NCU02604 – Uncharacterized protein, Neurospora crassa

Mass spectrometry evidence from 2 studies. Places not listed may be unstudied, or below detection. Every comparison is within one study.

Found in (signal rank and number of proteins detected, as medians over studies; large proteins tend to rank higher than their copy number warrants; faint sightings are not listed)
cultured cells — #1400 of 3600 (1 study)
conidia — #1700 of 3600 (1 study)
mycelium — #2100 of 3600 (1 study)